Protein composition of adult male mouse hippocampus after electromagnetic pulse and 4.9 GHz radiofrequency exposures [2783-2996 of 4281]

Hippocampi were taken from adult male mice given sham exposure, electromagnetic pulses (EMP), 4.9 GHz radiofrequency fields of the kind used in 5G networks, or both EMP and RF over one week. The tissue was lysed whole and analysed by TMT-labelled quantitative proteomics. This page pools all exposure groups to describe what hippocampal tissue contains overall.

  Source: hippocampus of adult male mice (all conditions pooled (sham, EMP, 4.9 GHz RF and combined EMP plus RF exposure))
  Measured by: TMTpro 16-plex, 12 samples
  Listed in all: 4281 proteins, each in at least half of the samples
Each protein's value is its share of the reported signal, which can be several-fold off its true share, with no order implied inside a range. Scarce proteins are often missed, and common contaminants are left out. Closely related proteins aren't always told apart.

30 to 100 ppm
  Abcf1 – ATP-binding cassette sub-family F member 1 [Q6P542]
  Abcf3 – ATP-binding cassette sub-family F member 3 [Q8K268]
  Abhd11 – sn-1-specific diacylglycerol lipase ABHD11 [Q8K4F5]
  Abraxas2 – BRISC complex subunit Abraxas 2 [Q3TCJ1]
  Adck1 – AarF domain-containing protein kinase 1 [Q9D0L4]
  Adnp – Activity-dependent neuroprotector homeobox protein [Q9Z103]
  Agap1 – Arf-GAP with GTPase, ANK repeat and PH domain-containing protein 1 [Q8BXK8]
  Agfg2 – Arf-GAP domain and FG repeat-containing protein 2 [Q80WC7]
  Aida – Axin interactor, dorsalization-associated protein [Q8C4Q6]
  Ankrd44 – Serine/threonine-protein phosphatase 6 regulatory ankyrin repeat subunit B [B2RXR6]
  Ankrd46 – Ankyrin repeat domain-containing protein 46 [Q8BTZ5]
  Anxa4 – Annexin A4 [P97429]
  Ap3m1 – AP-3 complex subunit mu-1 [Q9JKC8]
  Arfgef1 – Brefeldin A-inhibited guanine nucleotide-exchange protein 1 [G3X9K3]
  Arhgdib – Rho GDP-dissociation inhibitor 2 [Q61599]
  Ark2n – Protein ARK2N [Q8BH50]
  Arl2 – ADP-ribosylation factor-like protein 2 [Q9D0J4]
  Arpc3 – Actin-related protein 2/3 complex subunit 3 [Q9JM76]
  Atl2 – Atlastin-2 [Q6PA06]
  Atpaf1 – ATP synthase mitochondrial F1 complex assembly factor 1 [Q811I0]
  Bckdhb – 2-oxoisovalerate dehydrogenase subunit beta, mitochondrial [Q6P3A8]
  Becn1 – Beclin-1 [O88597]
  Bltp1 – Bridge-like lipid transfer protein family member 1 [A2AAE1]
  Bpnt2 – Golgi-resident adenosine 3',5'-bisphosphate 3'-phosphatase [Q80V26]
  Bri3bp – BRI3-binding protein [Q8BXV2]
  Btf3 – Transcription factor BTF3 [Q64152]
  C1qb – Complement C1q subcomponent subunit B [P14106]
  Cbr4 – 3-oxoacyl-[acyl-carrier-protein] reductase [Q91VT4]
  Ccdc92 – Coiled-coil domain-containing protein 92 [Q8VDN4]
  Cers1 – Ceramide synthase 1 [P27545]
  Chrm1 – Muscarinic acetylcholine receptor M1 [P12657]
  Chtop – Chromatin target of PRMT1 protein [Q9CY57]
  Clcn6 – H(+)/Cl(-) exchange transporter 6 [O35454]
  Cldn10 – Claudin-10 [Q9Z0S6]
  Clic1 – Chloride intracellular channel protein 1 [Q9Z1Q5]
  Clpx – ATP-dependent clpX-like chaperone, mitochondrial [Q9JHS4]
  Cnot3 – CCR4-NOT transcription complex subunit 3 [Q8K0V4]
  Col1a1 – Collagen alpha-1(I) chain [P11087]
  Commd10 – COMM domain-containing protein 10 [Q8JZY2]
  Cops7a – COP9 signalosome complex subunit 7a [Q9CZ04]
  Coq7 – NADPH-dependent 3-demethoxyubiquinone 3-hydroxylase, mitochondrial [P97478]
  Cpeb3 – Cytoplasmic polyadenylation element-binding protein 3 [Q7TN99]
  Cpsf6 – Cleavage and polyadenylation specificity factor subunit 6 [Q6NVF9]
  Cpt2 – Carnitine O-palmitoyltransferase 2, mitochondrial [P52825]
  Csk – Tyrosine-protein kinase CSK [P41241]
  Cstf2 – Cleavage stimulation factor subunit 2 [Q8BIQ5]
  Ctps2 – CTP synthase 2 [P70303]
  Cul4a – Cullin-4A [Q3TCH7]
  Cygb – Cytoglobin [Q9CX80]
  Cyp51a1 – Lanosterol 14-alpha demethylase [Q8K0C4]
  Dag1 – Dystroglycan 1 [Q62165]
  Dars2 – Aspartate--tRNA ligase, mitochondrial [Q8BIP0]
  Dnajb12 – DnaJ homolog subfamily B member 12 [Q9QYI4]
  Dnajc10 – DnaJ homolog subfamily C member 10 [Q9DC23]
  Dnajc19 – Mitochondrial import inner membrane translocase subunit TIM14 [Q9CQV7]
  Eci2 – Enoyl-CoA delta isomerase 2 [Q9WUR2]
  Efr3a – Protein EFR3 homolog A [Q8BG67]
  Eif1a – Eukaryotic translation initiation factor 1A [Q60872]
  Elfn2 – Protein phosphatase 1 regulatory subunit 29 [Q68FM6]
  Elp1 – Elongator complex protein 1 [Q7TT37]
  Elp4 – Elongator complex protein 4 [Q9ER73]
  Epha6 – Ephrin type-A receptor 6 [Q62413]
  Erlin1 – Erlin-1 [Q91X78]
  Fbxo6 – F-box only protein 6 [Q9QZN4]
  Fhip1b – FHF complex subunit HOOK-interacting protein 1B [Q3U2I3]
  Folh1 – Glutamate carboxypeptidase 2 [O35409]
  Frmpd4 – FERM and PDZ domain-containing protein 4 [A2AFR3]
  Frrs1l – DOMON domain-containing protein FRRS1L [B1AXV0]
  Fxn – Frataxin, mitochondrial [O35943]
  Gabra5 – Gamma-aminobutyric acid receptor subunit alpha-5 [Q8BHJ7]
  Gale – UDP-glucose 4-epimerase [Q8R059]
  Galk2 – N-acetylgalactosamine kinase [Q68FH4]
  Gba2 – Non-lysosomal glucosylceramidase [Q69ZF3]
  Gbe1 – 1,4-alpha-glucan-branching enzyme [Q9D6Y9]
  Gcdh – Glutaryl-CoA dehydrogenase, mitochondrial [Q60759]
  Get4 – Golgi to ER traffic protein 4 homolog [Q9D1H7]
  Gfus – GDP-L-fucose synthase [P23591]
  Gldc – Glycine dehydrogenase (decarboxylating), mitochondrial [Q91W43]
  Gprasp2 – G-protein coupled receptor-associated sorting protein 2 [Q8BUY8]
  Gprin3 – G protein-regulated inducer of neurite outgrowth 3 [Q8BWS5]
  H2ax – Histone H2AX [P27661]
  Hexa – Beta-hexosaminidase subunit alpha [P29416]
  Igf2r – Cation-independent mannose-6-phosphate receptor [Q07113]
  Iqcb1 – IQ calmodulin-binding motif-containing protein 1 [Q8BP00]
  Itgb8 – Integrin beta-8 [Q0VBD0]
  Kcnj3 – G protein-activated inward rectifier potassium channel 1 [P63250]
  Kifap3 – Kinesin-associated protein 3 [P70188]
  Kyat1 – Kynurenine--oxoglutarate transaminase 1 [Q8BTY1]
  Lgmn – Legumain [O89017]
  Lims1 – LIM and senescent cell antigen-like-containing domain protein 1 [Q99JW4]
  Lmcd1 – LIM and cysteine-rich domains protein 1 [Q8VEE1]
  Lrfn5 – Leucine-rich repeat and fibronectin type-III domain-containing protein 5 [Q8BXA0]
  Lrrfip1 – Leucine-rich repeat flightless-interacting protein 1 [Q3UZ39]
  M6pr – Cation-dependent mannose-6-phosphate receptor [P24668]
  Maip1 – m-AAA protease-interacting protein 1, mitochondrial [Q8BHE8]
  Mast3 – Microtubule-associated serine/threonine-protein kinase 3 [Q3U214]
  Mfsd4a – Major facilitator superfamily domain-containing protein 4A [Q6PDC8]
  Micu1 – Calcium uptake protein 1, mitochondrial [Q8VCX5]
  Mief1 – Mitochondrial dynamics protein MID51 [Q8BGV8]
  Mipep – Mitochondrial intermediate peptidase [A6H611]
  Mob4 – MOB-like protein phocein [Q6PEB6]
  Mprip – Myosin phosphatase Rho-interacting protein [P97434]
  Mri1 – Methylthioribose-1-phosphate isomerase [Q9CQT1]
  Mrpl11 – Large ribosomal subunit protein uL11m [Q9CQF0]
  Mrpl37 – Large ribosomal subunit protein mL37 [Q921S7]
  Mrps16 – Small ribosomal subunit protein bS16m [Q9CPX7]
  Mrps27 – Small ribosomal subunit protein mS27 [Q8BK72]
  Msi2 – RNA-binding protein Musashi homolog 2 [Q920Q6]
  Mtmr9 – Myotubularin-related protein 9 [Q9Z2D0]
  Myg1 – MYG1 exonuclease [Q9JK81]
  Naga – Alpha-N-acetylgalactosaminidase [Q9QWR8]
  Ncbp1 – Nuclear cap-binding protein subunit 1 [Q3UYV9]
  Ndufaf1 – Complex I intermediate-associated protein 30, mitochondrial [Q9CWX2]
  Nos1ap – Carboxyl-terminal PDZ ligand of neuronal nitric oxide synthase protein [Q9D3A8]
  Npl – N-acetylneuraminate lyase [Q9DCJ9]
  Nr2f1 – COUP transcription factor 1 [Q60632]
  Nrp1 – Neuropilin-1 [P97333]
  Ntng1 – Netrin-G1 [Q8R4G0]
  Nudt16l1 – Tudor-interacting repair regulator protein [Q8VHN8]
  Nudt4 – Diphosphoinositol polyphosphate phosphohydrolase 2 [Q8R2U6]
  Nudt9 – ADP-ribose pyrophosphatase, mitochondrial [Q8BVU5]
  Osbpl6 – Oxysterol-binding protein-related protein 6 [Q8BXR9]
  Oscp1 – Protein OSCP1 [Q8BHW2]
  Parva – Alpha-parvin [Q9EPC1]
  Pcif1 – mRNA (2'-O-methyladenosine-N(6)-)-methyltransferase [P59114]
  Pde10a – cAMP and cAMP-inhibited cGMP 3',5'-cyclic phosphodiesterase 10A [Q8CA95]
  Peak1 – Inactive tyrosine-protein kinase PEAK1 [Q69Z38]
  Pfkfb2 – 6-phosphofructo-2-kinase/fructose-2,6-bisphosphatase 2 [P70265]
  Phkb – Phosphorylase b kinase regulatory subunit beta [Q7TSH2]
  Pisd – Phosphatidylserine decarboxylase proenzyme, mitochondrial [Q8BSF4]
  Pitpnc1 – Cytoplasmic phosphatidylinositol transfer protein 1 [Q8K4R4]
  Plcb3 – 1-phosphatidylinositol 4,5-bisphosphate phosphodiesterase beta-3 [P51432]
  Pnn – Pinin [O35691]
  Pnp – Purine nucleoside phosphorylase [P23492]
  Polr2a – DNA-directed RNA polymerase II subunit RPB1 [P08775]
  Ppih – Peptidyl-prolyl cis-trans isomerase H [Q9D868]
  Ppp1r12c – Protein phosphatase 1 regulatory subunit 12C [Q3UMT1]
  Ppp1r13b – Apoptosis-stimulating of p53 protein 1 [Q62415]
  Ppp2r5a – Serine/threonine-protein phosphatase 2A 56 kDa regulatory subunit alpha isoform [Q6PD03]
  Prmt8 – Protein arginine N-methyltransferase 8 [Q6PAK3]
  Psmd8 – 26S proteasome non-ATPase regulatory subunit 8 [Q9CX56]
  Psme1 – Proteasome activator complex subunit 1 [P97371]
  Ptgds – Prostaglandin-H2 D-isomerase [O09114]
  Ptpn1 – Tyrosine-protein phosphatase non-receptor type 1 [P35821]
  Rab9b – Ras-related protein Rab-9B [Q8BHH2]
  Ranbp6 – Ran-binding protein 6 [Q8BIV3]
  Rasgrf2 – Ras-specific guanine nucleotide-releasing factor 2 [P70392]
  Rcc1 – Regulator of chromosome condensation [Q8VE37]
  Rdh14 – Retinol dehydrogenase 14 [Q9ERI6]
  Rela – Transcription factor p65 [Q04207]
  Rilpl1 – RILP-like protein 1 [Q9JJC6]
  Rmdn1 – Regulator of microtubule dynamics protein 1 [Q9DCV4]
  Rnps1 – RNA-binding protein with serine-rich domain 1 [Q99M28]
  Rp2 – Protein XRP2 [Q9EPK2]
  Rpl24 – Large ribosomal subunit protein eL24 [Q8BP67]
  Rps13 – Small ribosomal subunit protein uS15 [P62301]
  Rps21 – Small ribosomal subunit protein eS21 [Q9CQR2]
  Rps27 – Small ribosomal subunit protein eS27 [Q6ZWU9]
  RtcA – RNA 3'-terminal phosphate cyclase [Q9D7H3]
  Scyl1 – N-terminal kinase-like protein [Q9EQC5]
  Sec61b – Protein transport protein Sec61 subunit beta [Q9CQS8]
  Sema4d – Semaphorin-4D [O09126]
  Serpina3k – Serine protease inhibitor A3K [P07759]
  Serpine2 – Glia-derived nexin [Q07235]
  Sirt5 – NAD-dependent protein deacylase sirtuin-5, mitochondrial [Q8K2C6]
  Skic8 – Superkiller complex protein 8 [Q9ERF3]
  Slc14a1 – Urea transporter 1 [Q8VHL0]
  Slc16a1 – Monocarboxylate transporter 1 [P53986]
  Slc25a14 – Brain mitochondrial carrier protein 1 [Q9Z2B2]
  Slc9a7 – Sodium/hydrogen exchanger 7 [Q8BLV3]
  Smarcb1 – SWI/SNF-related matrix-associated actin-dependent regulator of chromatin subfamily B member 1 [Q9Z0H3]
  Smyd5 – Protein-lysine N-trimethyltransferase SMYD5 [Q3TYX3]
  Snap29 – Synaptosomal-associated protein 29 [Q9ERB0]
  Sorcs3 – VPS10 domain-containing receptor SorCS3 [Q8VI51]
  Spast – Spastin [Q9QYY8]
  Stat1 – Signal transducer and activator of transcription 1 [P42225]
  Stk11 – Serine/threonine-protein kinase STK11 [Q9WTK7]
  Stmn3 – Stathmin-3 [O70166]
  Strbp – Spermatid perinuclear RNA-binding protein [Q91WM1]
  Stx5 – Syntaxin-5 [Q8K1E0]
  Stx8 – Syntaxin-8 [O88983]
  Surf4 – Surfeit locus protein 4 [Q64310]
  Svip – Small VCP/p97-interacting protein [Q3UZP4]
  Tagln2 – Transgelin-2 [Q9WVA4]
  Tamm41 – Phosphatidate cytidylyltransferase, mitochondrial [Q3TUH1]
  Tapt1 – Transmembrane anterior posterior transformation protein 1 [Q4VBD2]
  Tesc – Calcineurin B homologous protein 3 [Q9JKL5]
  Tgfbrap1 – Transforming growth factor-beta receptor-associated protein 1 [Q3UR70]
  Thrap3 – Thyroid hormone receptor-associated protein 3 [Q569Z6]
  Tmed9 – Transmembrane emp24 domain-containing protein 9 [Q99KF1]
  Tmem87a – Transmembrane protein 87A [Q8BXN9]
  Tnfaip8l3 – Tumor necrosis factor alpha-induced protein 8-like protein 3 [Q3TBL6]
  Tom1 – Target of Myb1 membrane trafficking protein [O88746]
  Tp53bp1 – TP53-binding protein 1 [P70399]
  Tph2 – Tryptophan 5-hydroxylase 2 [Q8CGV2]
  Tra2a – Transformer-2 protein homolog alpha [Q6PFR5]
  Trhde – Thyrotropin-releasing hormone-degrading ectoenzyme [Q8K093]
  Trim32 – E3 ubiquitin-protein ligase TRIM32 [Q8CH72]
  Trip12 – E3 ubiquitin-protein ligase TRIP12 [G5E870]
  Trpv2 – Transient receptor potential cation channel subfamily V member 2 [Q9WTR1]
  Tsc2 – Tuberin [Q61037]
  Ttc9b – Tetratricopeptide repeat protein 9B [Q9D6E4]
  Tubgcp3 – Gamma-tubulin complex component 3 [P58854]
  Txndc5 – Thioredoxin domain-containing protein 5 [Q91W90]
  Ube2v2 – Ubiquitin-conjugating enzyme E2 variant 2 [Q9D2M8]
  Ubp1 – Upstream-binding protein 1 [Q811S7]
  Ubxn4 – UBX domain-containing protein 4 [Q8VCH8]
  Ubxn7 – UBX domain-containing protein 7 [Q6P5G6]
  Vti1b – Vesicle transport through interaction with t-SNAREs homolog 1B [O88384]
  Wdr11 – WD repeat-containing protein 11 [Q8K1X1]
  Wrnip1 – ATPase WRNIP1 [Q91XU0]
  Wwox – WW domain-containing oxidoreductase [Q91WL8]
  Zer1 – Protein zer-1 homolog [Q80ZJ6]
  Znf638 – Zinc finger protein 638 [Q61464]